**Metabolites in small intestine (ileal) contents of germ-free C57BL/6J mice (rows 1–151 of 454)**

Ileal contents were collected from male germ-free C57BL/6J mice gavaged with sterile medium, the uncolonized controls of an Eggerthella lenta colonization study. Polar metabolites were measured by hydrophilic interaction LC-MS in positive ion mode.

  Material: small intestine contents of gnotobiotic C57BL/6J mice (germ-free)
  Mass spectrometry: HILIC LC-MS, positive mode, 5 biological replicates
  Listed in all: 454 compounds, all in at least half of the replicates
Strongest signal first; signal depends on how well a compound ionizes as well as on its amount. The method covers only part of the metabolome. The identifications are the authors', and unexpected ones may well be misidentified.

rank	metabolite
1	Choline
2	Creatinine
3	Betaine
4	Creatine
5	Leucine
6	Arginine
7	Lysine
8	Isoleucine
9	LPC 16:0
10	Glutamic acid
11	Phenylalanine
12	Nicotinamide
13	Proline
14	LPC 18:1
15	Glycerophosphocholine
16	Methionine
17	Histidine
18	LPC 18:0
19	Urea
20	LPC 18:2
21	Glutamine
22	Threonine
23	Alanine
24	Betaine aldehyde
25	Hypoxanthine
26	Urocanic acid
27	Valine
28	4-Guanidinobutyric acid
29	9(10)-EpOME
30	Serine
31	N6,N6,N6-Trimethyllysine
32	N6,N6-Dimethyllysine
33	Asparagine
34	LPE 18:1
35	Tryptophan
36	LPE 18:0
37	Carnitine
38	Dimethylarginine
39	Cytosine
40	N-Carboxyethyl-gamma-aminobutyric acid
41	CAR 2:0
42	LPE 16:0
43	Pro-Ala
44	Taurocholic acid
45	Ile-Ile
46	Thiamine
47	Asp-Lys
48	N2-Acetyllysine
49	Prolylglycine
50	Methionine sulfoxide
51	Leu-Pro
52	LPC 16:1
53	N-Acetylhistidine
54	Deoxyadenosine
55	N6-Acetyllysine
56	Ornithine
57	Citrulline
58	Val-Lys
59	Val-Ile
60	Pro-Hyp
61	Pantothenic acid
62	Valyl-Valine
63	Cyclo(His-Pro)
64	Genistein
65	Ile-Arg
66	Ile-Lys
67	Guanine
68	gamma-Glutamylleucine
69	Asp-Gly
70	Aspartic acid
71	Ethanolamine
72	Pro-Thr
73	Glycitein
74	LPC 20:1
75	Asp-Glu
76	Deoxycarnitine
77	Tyrosine
78	Asp-Arg
79	Taurine
80	Asp-Ile
81	LPC 22:6
82	Ile-Ile-Arg
83	Adenosine
84	Lactose
85	Pelargonidin
86	Leu-Arg
87	Asp-Ser
88	1-Methylguanosine
89	LPC 20:2
90	Histidyl-Alanine
91	Hydroxyproline
92	1-Methylnicotinamide
93	Leu-Lys
94	LPC 15:0
95	7-Methylguanine
96	N6-Methyllysine
97	Ile-Pro
98	Val-Arg
99	N-Monomethylarginine
100	LPC 17:0
101	3-Hydroxyoleylcarnitine
102	Gly-Val
103	Linoleoyl ethanolamide
104	1-Methyladenosine
105	His-Val
106	Asp-Pro
107	gamma-Glutamylmethionine
108	gamma-Glu-epsilon-Lys
109	Valyl-Threonine
110	Pro-Gln
111	Alanyl-lysine
112	Pro-Val
113	Phe-Lys
114	Gly-Lys
115	Inosine
116	Cystine
117	Thr-Ala
118	Phe-Arg
119	LPC 14:0
120	His-Leu
121	Tauroursodeoxycholic acid
122	Lys-Thr
123	N2,N2-Dimethylguanosine
124	Arg-Leu
125	Gly-Gly-Lys
126	PC 16:0_18:2
127	N-Methylhistidine
128	Val-His
129	Ala-Leu
130	Asp-Asp
131	His-Gln
132	Trigonelline
133	Asp-Leu-Lys
134	Thr-Arg
135	6''-O-Acetyldaidzin
136	Nicotinamide riboside
137	Ile-Ser
138	Lys-Val
139	Asp-His
140	His-Thr
141	Pro-Ser
142	Glucosamine
143	gamma-Glutamylglutamic acid
144	Leu-Ile-Lys
145	5-Methylcytosine
146	Val-Ser
147	His-Ile
148	Arginyl-alanine
149	2'-Deoxycytidine
150	Pro-Glu
151	Ser-Lys

Free dietary amino acids such as leucine, arginine, lysine and isoleucine rank higher here than further down the gut, as expected where protein digestion and absorption take place. Lysophosphatidylcholines and taurine-conjugated bile acids such as taurocholic acid reflect bile entering the small intestine. Without bacteria, these bile acids are not deconjugated.